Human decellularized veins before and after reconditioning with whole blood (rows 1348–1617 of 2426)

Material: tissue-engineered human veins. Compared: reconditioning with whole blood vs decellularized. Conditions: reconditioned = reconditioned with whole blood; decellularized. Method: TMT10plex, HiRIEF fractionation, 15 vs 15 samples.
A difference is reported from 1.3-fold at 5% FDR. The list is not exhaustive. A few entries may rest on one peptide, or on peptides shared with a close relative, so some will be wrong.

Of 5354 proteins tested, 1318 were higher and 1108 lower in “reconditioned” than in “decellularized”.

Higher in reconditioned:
gene	accession	protein name	factor	consistent replicates	q
TRIM58	Q8NG06	E3 ubiquitin-protein ligase TRIM58	2.2×	11/11	0.0001
TUBA8	Q9NY65	Tubulin alpha-8 chain	2.2×	15/15	3e-12
PFDN4	Q9NQP4	Prefoldin subunit 4	2.2×	11/11	4e-05
LIMS1	P48059	LIM and senescent cell antigen-like-containing domain protein 1	2.2×	15/15	1e-10
PAICS	P22234	Bifunctional phosphoribosylaminoimidazole carboxylase/phosphoribosylaminoimidazole succinocarboxamide synthetase	2.2×	15/15	5e-09
DAZAP1	Q96EP5	DAZ-associated protein 1	2.2×	15/15	3e-06
IGHV4-30-2	A0A087WSY4	Immunoglobulin heavy variable 4-30-2	2.2×	15/15	7e-07
ANGPT1	Q15389	Angiopoietin-1	2.2×	8/8	4e-05
POTEI	P0CG38	POTE ankyrin domain family member I	2.2×	15/15	9e-06
IL1RAP	Q9NPH3	Interleukin-1 receptor accessory protein	2.2×	15/15	8e-11
SUN2	Q9UH99	SUN domain-containing protein 2	2.2×	14/15	4e-06
STMN1	P16949	Stathmin	2.2×	14/15	0.0005
CYCS	P99999	Cytochrome c	2.2×	15/15	6e-06
CHL1	O00533	Neural cell adhesion molecule L1-like protein	2.2×	15/15	2e-09
RPN1	P04843	Dolichyl-diphosphooligosaccharide--protein glycosyltransferase subunit 1	2.2×	15/15	8e-08
FBXO7	Q9Y3I1	F-box only protein 7	2.2×	15/15	2e-10
F12	P00748	Coagulation factor XII	2.2×	15/15	6e-11
PDXP	Q96GD0	Chronophin	2.2×	12/15	2e-05
LGALS3	P17931	Galectin-3	2.2×	15/15	4e-08
PIP4K2A	P48426	Phosphatidylinositol 5-phosphate 4-kinase type-2 alpha	2.2×	15/15	1e-09
ATG4A	Q8WYN0	Cysteine protease ATG4A	2.2×	15/15	2e-06
EXT1	Q16394	Exostosin-1	2.2×	10/11	8e-05
OTULIN	Q96BN8	Ubiquitin thioesterase otulin	2.2×	11/11	2e-07
MT-CO2	P00403	Cytochrome c oxidase subunit 2	2.2×	15/15	8e-06
PEBP1	P30086	Phosphatidylethanolamine-binding protein 1	2.2×	15/15	3e-10
RAB1B	Q9H0U4	Ras-related protein Rab-1B	2.2×	15/15	8e-11
SH3BGRL2	Q9UJC5	SH3 domain-binding glutamic acid-rich-like protein 2	2.2×	11/11	1e-05
CERS2	Q96G23	Ceramide synthase 2	2.2×	15/15	1e-07
FCGBP	Q9Y6R7	IgGFc-binding protein	2.2×	15/15	4e-10
LGALS9	O00182	Galectin-9	2.1×	8/11	0.002
PSMD10	O75832	26S proteasome non-ATPase regulatory subunit 10	2.1×	14/15	1e-05
CHST11	Q9NPF2	Carbohydrate sulfotransferase 11	2.1×	8/8	5e-05
PCSK9	Q8NBP7	Proprotein convertase subtilisin/kexin type 9	2.1×	12/12	2e-06
NSFL1C	Q9UNZ2	NSFL1 cofactor p47	2.1×	15/15	9e-08
RIC8A	Q9NPQ8	Chaperone Ric-8A	2.1×	15/15	4e-09
PGD	P52209	6-phosphogluconate dehydrogenase, decarboxylating	2.1×	15/15	1e-08
ATP8A1	Q9Y2Q0	Phospholipid-transporting ATPase IA	2.1×	15/15	4e-10
HCK	P08631	Tyrosine-protein kinase HCK	2.1×	8/8	3e-05
NIT1	Q86X76	Deaminated glutathione amidase	2.1×	10/11	0.0002
BCHE	P06276	Cholinesterase	2.1×	15/15	1e-08
S100A12	P80511	Protein S100-A12	2.1×	15/15	5e-10
PPTC7	Q8NI37	Protein phosphatase PTC7 homolog	2.1×	11/11	6e-07
HBM	Q6B0K9	Hemoglobin subunit mu	2.1×	11/11	2e-05
ACIN1	Q9UKV3	Apoptotic chromatin condensation inducer in the nucleus	2.1×	14/15	6e-07
UBE2L3	P68036	Ubiquitin-conjugating enzyme E2 L3	2.1×	15/15	3e-10
DNPH1	O43598	5-hydroxymethyl-dUMP N-hydrolase	2.1×	15/15	2e-08
ITGAM	P11215	Integrin alpha-M	2.1×	14/15	1e-07
BLOC1S5	Q8TDH9	Biogenesis of lysosome-related organelles complex 1 subunit 5	2.1×	12/12	6e-05
ATP5PF	P18859	ATP synthase peripheral stalk subunit F6, mitochondrial	2.1×	9/11	0.0009
GPA33	Q99795	Cell surface A33 antigen	2.1×	7/8	0.001
ITGB2	P05107	Integrin beta-2	2.1×	15/15	4e-08
FUNDC1	Q8IVP5	FUN14 domain-containing protein 1	2.1×	15/15	2e-06
NT5C3A	Q9H0P0	Cytosolic 5'-nucleotidase 3A	2.1×	15/15	1e-07
PRKD1	Q15139	Serine/threonine-protein kinase D1	2.1×	15/15	8e-05
XRCC5	P13010	X-ray repair cross-complementing protein 5	2.1×	15/15	5e-08
RANBP1	P43487	Ran-specific GTPase-activating protein	2.1×	13/15	3e-06
MAN1B1	Q9UKM7	Endoplasmic reticulum mannosyl-oligosaccharide 1,2-alpha-mannosidase	2.1×	8/8	0.0002
APIP	Q96GX9	Methylthioribulose-1-phosphate dehydratase	2.1×	11/11	1e-06
C1QTNF1	Q9BXJ1	Complement C1q tumor necrosis factor-related protein 1	2.1×	8/8	0.0004
LYPLAL1	Q5VWZ2	Lysophospholipase-like protein 1	2.1×	14/15	3e-07
TALDO1	P37837	Transaldolase	2.1×	15/15	3e-07
CTPS1	P17812	CTP synthase 1	2.1×	13/15	2e-06
CYP1B1	Q16678	Cytochrome P450 1B1	2.1×	15/15	3e-07
FDPS	P14324	Farnesyl pyrophosphate synthase	2.1×	13/15	0.001
PRDX5	P30044	Peroxiredoxin-5, mitochondrial	2.1×	15/15	2e-10
OIT3	Q8WWZ8	Oncoprotein-induced transcript 3 protein	2.1×	11/11	3e-07
PVR	P15151	Poliovirus receptor	2×	11/11	1e-06
CARHSP1	Q9Y2V2	Calcium-regulated heat-stable protein 1	2×	15/15	1e-07
PRKCB	P05771	Protein kinase C beta type	2×	15/15	2e-11
MINK1	Q8N4C8	Misshapen-like kinase 1	2×	11/11	4e-05
RPS27L	Q71UM5	Ribosomal protein eS27-like	2×	13/15	0.0002
AIF1L	Q9BQI0	Allograft inflammatory factor 1-like	2×	7/8	0.002
CLDND1	Q9NY35	Claudin domain-containing protein 1	2×	8/11	0.001
RTCA	O00442	RNA 3'-terminal phosphate cyclase	2×	15/15	4e-08
CD82	P27701	CD82 antigen	2×	15/15	1e-06
ALOX5AP	P20292	Arachidonate 5-lipoxygenase-activating protein	2×	15/15	7e-08
GSN	P06396	Gelsolin	2×	15/15	1e-06
WIPI1	Q5MNZ9	WD repeat domain phosphoinositide-interacting protein 1	2×	8/8	7e-05
NFU1	Q9UMS0	NFU1 iron-sulfur cluster scaffold homolog, mitochondrial	2×	13/15	3e-05
BLOC1S6	Q9UL45	Biogenesis of lysosome-related organelles complex 1 subunit 6	2×	8/8	0.001
GUCY1A2	P33402	Guanylate cyclase soluble subunit alpha-2	2×	15/15	5e-08
MCAM	P43121	Cell surface glycoprotein MUC18	2×	15/15	8e-08
EMC3	Q9P0I2	ER membrane protein complex subunit 3	2×	14/15	1e-06
ACO2	Q99798	Aconitate hydratase, mitochondrial	2×	13/15	3e-05
NAB2	Q15742	NGFI-A-binding protein 2	2×	7/8	0.002
PCGF2	P35227	Polycomb group RING finger protein 2	2×	8/8	0.0006
SUGT1	Q9Y2Z0	Protein SGT1 homolog	2×	15/15	5e-07
NGLY1	Q96IV0	Peptide-N(4)-(N-acetyl-beta-glucosaminyl)asparagine amidase	2×	11/15	0.006
ATP6V1G1	O75348	V-type proton ATPase subunit G 1	2×	8/8	8e-06
LASP1	Q14847	LIM and SH3 domain protein 1	2×	15/15	3e-12
CTSD	P07339	Cathepsin D	2×	15/15	4e-06
PDLIM1	O00151	PDZ and LIM domain protein 1	2×	15/15	3e-08
SRXN1	Q9BYN0	Sulfiredoxin-1	2×	8/8	2e-05
ETFB	P38117	Electron transfer flavoprotein subunit beta	2×	11/11	3e-07
TGFBRAP1	Q8WUH2	Transforming growth factor-beta receptor-associated protein 1	2×	11/11	3e-05
CLK3	P49761	Dual specificity protein kinase CLK3	2×	10/11	9e-06
USP14	P54578	Ubiquitin carboxyl-terminal hydrolase 14	2×	15/15	1e-08
ASL	P04424	Argininosuccinate lyase	2×	11/11	8e-06
PTPN12	Q05209	Tyrosine-protein phosphatase non-receptor type 12	2×	11/11	3e-07
ZG16	O60844	Zymogen granule membrane protein 16	1.9×	15/15	4e-08
CASP3	P42574	Caspase-3	1.9×	11/11	6e-05
LYN	P07948	Tyrosine-protein kinase Lyn	1.9×	14/15	2e-07
EXOC3L2	Q2M3D2	Exocyst complex component 3-like protein 2	1.9×	8/8	2e-05
F7	P08709	Coagulation factor VII	1.9×	11/11	6e-07
H1-5	P16401	Histone H1.5	1.9×	14/15	6e-06
IRAG2	Q12912	Inositol 1,4,5-triphosphate receptor associated 2	1.9×	11/11	9e-06
SRI	P30626	Sorcin	1.9×	14/15	8e-07
MORF4L1	Q9UBU8	Mortality factor 4-like protein 1	1.9×	11/11	2e-06
NBEAL2	Q6ZNJ1	Neurobeachin-like protein 2	1.9×	11/11	1e-05
SEC16B	Q96JE7	Protein transport protein Sec16B	1.9×	8/8	3e-05
ADISSP	Q9GZN8	Adipose-secreted signaling protein	1.9×	15/15	4e-08
MTURN	Q8N3F0	Maturin	1.9×	15/15	1e-06
KIF1A	Q12756	Kinesin-like protein KIF1A	1.9×	15/15	5e-10
ARHGAP22	Q7Z5H3	Rho GTPase-activating protein 22	1.9×	11/11	6e-07
ALDH16A1	Q8IZ83	Aldehyde dehydrogenase family 16 member A1	1.9×	14/15	9e-06
TPM4	P67936	Tropomyosin alpha-4 chain	1.9×	15/15	1e-08
HNRNPH2	P55795	Heterogeneous nuclear ribonucleoprotein H2	1.9×	15/15	3e-09
NEDD8	Q15843	Ubiquitin-like protein NEDD8	1.9×	15/15	9e-08
VASN	Q6EMK4	Vasorin	1.9×	15/15	2e-07
CPT1A	P50416	Carnitine O-palmitoyltransferase 1, liver isoform	1.9×	15/15	3e-07
RAB37	Q96AX2	Ras-related protein Rab-37	1.9×	15/15	5e-07
CHST12	Q9NRB3	Carbohydrate sulfotransferase 12	1.9×	8/8	0.0004
GLB1	P16278	Beta-galactosidase	1.9×	15/15	2e-07
ACOT7	O00154	Cytosolic acyl coenzyme A thioester hydrolase	1.9×	15/15	5e-06
IGSF10	Q6WRI0	Immunoglobulin superfamily member 10	1.9×	14/15	4e-07
RNASEL	Q05823	2-5A-dependent ribonuclease	1.9×	11/11	4e-05
BCAS3	Q9H6U6	BCAS3 microtubule associated cell migration factor	1.9×	8/8	9e-06
UNC5B	Q8IZJ1	Netrin receptor UNC5B	1.9×	9/11	0.001
UBASH3B	Q8TF42	Ubiquitin-associated and SH3 domain-containing protein B	1.9×	15/15	2e-09
RCE1	Q9Y256	CAAX prenyl protease 2	1.9×	8/8	0.0004
TWF2	Q6IBS0	Twinfilin-2	1.9×	15/15	3e-08
AKR7A2	O43488	Aflatoxin B1 aldehyde reductase member 2	1.9×	11/15	0.003
MMP8	P22894	Neutrophil collagenase	1.9×	15/15	8e-08
TCERG1	O14776	Transcription elongation regulator 1	1.9×	12/15	0.0001
LTBP1	Q14766	Latent-transforming growth factor beta-binding protein 1	1.9×	15/15	3e-08

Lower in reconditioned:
gene	accession	name	factor	consistent replicates	q
STAT1	P42224	Signal transducer and activator of transcription 1-alpha/beta	1.4×	15/15	2e-05
SYNPO2	Q9UMS6	Synaptopodin-2	1.4×	11/15	0.002
BCAM	P50895	Basal cell adhesion molecule	1.4×	15/15	5e-06
SORBS2	O94875	Sorbin and SH3 domain-containing protein 2	1.4×	13/15	0.0002
C2CD5	Q86YS7	C2 domain-containing protein 5	1.4×	13/15	0.0001
PATZ1	Q9HBE1	POZ-, AT hook-, and zinc finger-containing protein 1	1.4×	7/8	0.004
PLXNA2	O75051	Plexin-A2	1.4×	15/15	1e-05
RBM39	Q14498	RNA-binding protein 39	1.4×	15/15	6e-06
MRAS	O14807	Ras-related protein M-Ras	1.4×	14/15	4e-05
ADGRA2	Q96PE1	Adhesion G protein-coupled receptor A2	1.4×	15/15	4e-05
TRIM32	Q13049	E3 ubiquitin-protein ligase TRIM32	1.4×	15/15	2e-06
PDLIM4	P50479	PDZ and LIM domain protein 4	1.4×	15/15	4e-07
SPTLC2	O15270	Serine palmitoyltransferase 2	1.4×	15/15	5e-07
NT5DC2	Q9H857	5'-nucleotidase domain-containing protein 2	1.4×	14/15	7e-05
HMGCL	P35914	Hydroxymethylglutaryl-CoA lyase, mitochondrial	1.4×	10/11	5e-05
WWP2	O00308	NEDD4-like E3 ubiquitin-protein ligase WWP2	1.4×	15/15	8e-07
ATP5F1E	P56381	ATP synthase F(1) complex subunit epsilon, mitochondrial	1.4×	12/15	0.01
RCL1	Q9Y2P8	RNA 3'-terminal phosphate cyclase-like protein	1.4×	15/15	1e-05
NF1	P21359	Neurofibromin	1.4×	15/15	3e-07
RARS1	P54136	Arginine--tRNA ligase, cytoplasmic	1.4×	15/15	2e-07
FNDC1	Q4ZHG4	Fibronectin type III domain-containing protein 1	1.4×	15/15	0.0001
VCAN	P13611	Versican core protein	1.4×	14/15	6e-05
TMEM135	Q86UB9	Transmembrane protein 135	1.4×	13/15	0.001
PTPN2	P17706	Tyrosine-protein phosphatase non-receptor type 2	1.4×	11/11	0.0005
TMPO	P42167	Lamina-associated polypeptide 2, isoforms beta/gamma	1.4×	13/15	0.0002
THBS2	P35442	Thrombospondin-2	1.4×	14/15	0.0004
PDGFRB	P09619	Platelet-derived growth factor receptor beta	1.4×	14/15	1e-05
RPL4	P36578	Large ribosomal subunit protein uL4	1.4×	15/15	4e-06
LRRK2	Q5S007	Leucine-rich repeat serine/threonine-protein kinase 2	1.4×	15/15	1e-06
WDR41	Q9HAD4	WD repeat-containing protein 41	1.4×	15/15	1e-07
WASF2	Q9Y6W5	Actin-binding protein WASF2	1.4×	12/15	0.0004
SF3B1	O75533	Splicing factor 3B subunit 1	1.4×	15/15	1e-06
SCAI	Q8N9R8	Protein SCAI	1.4×	15/15	2e-05
INTS9	Q9NV88	Integrator complex subunit 9	1.4×	15/15	1e-06
MYO1D	O94832	Unconventional myosin-Id	1.4×	15/15	5e-07
ARPC4	P59998	Actin-related protein 2/3 complex subunit 4	1.4×	15/15	3e-06
COMMD1	Q8N668	COMM domain-containing protein 1	1.4×	10/11	0.0002
ALDH4A1	P30038	Delta-1-pyrroline-5-carboxylate dehydrogenase, mitochondrial	1.4×	15/15	3e-06
RPS5	P46782	Small ribosomal subunit protein uS7	1.4×	12/15	0.002
RIOX2	Q8IUF8	Ribosomal oxygenase 2	1.4×	14/15	4e-06
CAVIN1	Q6NZI2	Caveolae-associated protein 1	1.4×	15/15	2e-07
EFEMP2	O95967	EGF-containing fibulin-like extracellular matrix protein 2	1.4×	13/15	0.0003
ELP1	O95163	Elongator complex protein 1	1.4×	15/15	3e-06
CCDC50	Q8IVM0	Coiled-coil domain-containing protein 50	1.4×	15/15	8e-06
FAU	P62861	Ubiquitin-like FUBI-ribosomal protein eS30 fusion protein	1.4×	8/8	0.002
KCTD21	Q4G0X4	BTB/POZ domain-containing protein KCTD21	1.4×	11/11	3e-05
RPLP1	P05386	Large ribosomal subunit protein P1	1.4×	10/11	0.003
ABCD4	O14678	Lysosomal cobalamin transporter ABCD4	1.4×	15/15	2e-06
SLC25A5	P05141	ADP/ATP translocase 2	1.4×	15/15	9e-07
BAG1	Q99933	BAG family molecular chaperone regulator 1	1.4×	13/15	0.0002
SRSF5	Q13243	Serine/arginine-rich splicing factor 5	1.4×	15/15	3e-05
CHST15	Q7LFX5	Carbohydrate sulfotransferase 15	1.4×	12/15	0.005
LEO1	Q8WVC0	RNA polymerase-associated protein LEO1	1.4×	9/11	0.003
FNDC3B	Q53EP0	Fibronectin type III domain-containing protein 3B	1.4×	15/15	6e-06
NTPCR	Q9BSD7	Cancer-related nucleoside-triphosphatase	1.4×	11/15	0.008
GNA14	O95837	Guanine nucleotide-binding protein subunit alpha-14	1.4×	14/15	3e-05
SRL	Q86TD4	Sarcalumenin	1.4×	11/11	0.002
IFT172	Q9UG01	Intraflagellar transport protein 172 homolog	1.4×	10/11	0.001
HNRNPA3	P51991	Heterogeneous nuclear ribonucleoprotein A3	1.4×	15/15	5e-07
DAB2	P98082	Disabled homolog 2	1.4×	15/15	5e-06
S100A1	P23297	Protein S100-A1	1.4×	15/15	3e-05
HSDL1	Q3SXM5	Inactive hydroxysteroid dehydrogenase-like protein 1	1.4×	15/15	4e-06
ARHGEF10L	Q9HCE6	Rho guanine nucleotide exchange factor 10-like protein	1.4×	13/15	6e-05
AGRN	O00468	Agrin	1.4×	15/15	2e-05
STAM2	O75886	Signal transducing adapter molecule 2	1.4×	15/15	2e-07
SPART	Q8N0X7	Spartin	1.4×	14/15	0.0001
ARL5A	Q9Y689	ADP-ribosylation factor-like protein 5A	1.4×	11/11	0.0003
DNMT3A	Q9Y6K1	DNA (cytosine-5)-methyltransferase 3A	1.4×	15/15	8e-06
COL6A1	P12109	Collagen alpha-1(VI) chain	1.4×	15/15	1e-06
CIDEC	Q96AQ7	Lipid transferase CIDEC	1.4×	12/15	0.009
C1QTNF3	Q9BXJ4	Complement C1q tumor necrosis factor-related protein 3	1.4×	12/15	0.0007
DVL3	Q92997	Segment polarity protein dishevelled homolog DVL-3	1.4×	12/15	0.002
MARS1	P56192	Methionine--tRNA ligase, cytoplasmic	1.4×	13/15	0.0005
RRP12	Q5JTH9	RRP12-like protein	1.4×	15/15	2e-06
ARL6IP6	Q8N6S5	ADP-ribosylation factor-like protein 6-interacting protein 6	1.4×	8/11	0.01
TMEM87B	Q96K49	Transmembrane protein 87B	1.4×	12/12	0.0003
PRPF40A	O75400	Pre-mRNA-processing factor 40 homolog A	1.4×	15/15	3e-06
ADCY3	O60266	Adenylate cyclase type 3	1.4×	11/11	0.0001
PTPN13	Q12923	Tyrosine-protein phosphatase non-receptor type 13	1.4×	14/15	3e-05
WDR18	Q9BV38	WD repeat-containing protein 18	1.4×	14/15	7e-05
FNDC3A	Q9Y2H6	Fibronectin type-III domain-containing protein 3A	1.4×	15/15	6e-07
TMOD2	Q9NZR1	Tropomodulin-2	1.4×	12/15	0.003
EHD2	Q9NZN4	EH domain-containing protein 2	1.4×	15/15	2e-05
NUP160	Q12769	Nuclear pore complex protein Nup160	1.4×	15/15	3e-06
RRN3	Q9NYV6	RNA polymerase I-specific transcription initiation factor RRN3	1.4×	8/8	0.0006
RPS12	P25398	Small ribosomal subunit protein eS12	1.4×	13/15	6e-05
JAGN1	Q8N5M9	Protein jagunal homolog 1	1.4×	13/15	0.0002
MYEF2	Q9P2K5	Myelin expression factor 2	1.4×	13/15	0.0004
FBXO44	Q9H4M3	F-box only protein 44	1.4×	8/11	0.02
TRIP13	Q15645	Pachytene checkpoint protein 2 homolog	1.4×	13/15	0.0006
SCARA5	Q6ZMJ2	Scavenger receptor class A member 5	1.4×	14/15	5e-05
PDK3	Q15120	[Pyruvate dehydrogenase (acetyl-transferring)] kinase isozyme 3, mitochondrial	1.4×	15/15	3e-06
IFI35	P80217	Interferon-induced 35 kDa protein	1.4×	12/15	0.002
BORCS5	Q969J3	BLOC-1-related complex subunit 5	1.4×	8/11	0.03
ERBIN	Q96RT1	Erbin	1.4×	15/15	1e-05
TRAPPC5	Q8IUR0	Trafficking protein particle complex subunit 5	1.4×	15/15	6e-07
AP3S1	Q92572	AP-3 complex subunit sigma-1	1.4×	13/15	0.0003
ABCB1	P08183	ATP-dependent translocase ABCB1	1.4×	15/15	3e-07
NCL	P19338	Nucleolin	1.4×	15/15	2e-08
PEX5	P50542	Peroxisomal targeting signal 1 receptor	1.4×	12/15	0.002
TPT1	P13693	Translationally-controlled tumor protein	1.4×	12/15	0.0004
TUBGCP2	Q9BSJ2	Gamma-tubulin complex component 2	1.4×	15/15	2e-06
MMP11	P24347	Stromelysin-3	1.4×	13/15	0.001
EPB41L2	O43491	Band 4.1-like protein 2	1.4×	15/15	2e-07
NAA20	P61599	N-alpha-acetyltransferase 20	1.4×	8/8	0.0007
RPL35A	P18077	Large ribosomal subunit protein eL33	1.4×	15/15	9e-06
GATD1	Q8NB37	Glutamine amidotransferase-like class 1 domain-containing protein 1	1.4×	15/15	9e-06
CAND2	O75155	Cullin-associated NEDD8-dissociated protein 2	1.4×	14/15	1e-05
RAB13	P51153	Ras-related protein Rab-13	1.4×	15/15	1e-06
SNRPD3	P62318	Small nuclear ribonucleoprotein Sm D3	1.4×	15/15	9e-07
WDR5	P61964	WD repeat-containing protein 5	1.4×	11/15	0.002
STK25	O00506	Serine/threonine-protein kinase 25	1.4×	14/15	2e-05
LAMB1	P07942	Laminin subunit beta-1	1.4×	14/15	1e-05
LTBP4	Q8N2S1	Latent-transforming growth factor beta-binding protein 4	1.4×	13/15	0.0003
B9D1	Q9UPM9	B9 domain-containing protein 1	1.4×	10/11	0.003
COL15A1	P39059	Collagen alpha-1(XV) chain	1.4×	15/15	7e-06
SEC11A	P67812	Signal peptidase complex catalytic subunit SEC11A	1.4×	15/15	6e-06
NT5E	P21589	5'-nucleotidase	1.4×	11/15	0.0006
RPL29	P47914	Large ribosomal subunit protein eL29	1.4×	9/11	0.006
BTAF1	O14981	TATA-binding protein-associated factor 172	1.4×	14/15	2e-05
CNNM3	Q8NE01	Metal transporter CNNM3	1.4×	15/15	9e-06
CASTOR1	Q8WTX7	Cytosolic arginine sensor for mTORC1 subunit 1	1.4×	8/11	0.02
CBX6	O95503	Chromobox protein homolog 6	1.4×	8/8	0.0004
U2SURP	O15042	U2 snRNP-associated SURP motif-containing protein	1.4×	15/15	7e-06
LAMA4	Q16363	Laminin subunit alpha-4	1.4×	15/15	3e-06
IPO4	Q8TEX9	Importin-4	1.4×	9/11	0.002
HSPB6	O14558	Heat shock protein beta-6	1.4×	14/15	3e-05
RPL32	P62910	Large ribosomal subunit protein eL32	1.4×	14/15	0.0003
DAP3	P51398	Small ribosomal subunit protein mS29	1.4×	12/15	0.002
ARID4B	Q4LE39	AT-rich interactive domain-containing protein 4B	1.4×	11/12	0.0004
PIGT	Q969N2	GPI-anchor transamidase component PIGT	1.4×	15/15	4e-06
ACAP3	Q96P50	Arf-GAP with coiled-coil, ANK repeat and PH domain-containing protein 3	1.4×	7/8	0.01
SSR1	P43307	Translocon-associated protein subunit alpha	1.4×	15/15	3e-08
RELN	P78509	Reelin	1.4×	15/15	4e-05
NUCB2	P80303	Nucleobindin-2	1.4×	14/15	0.0002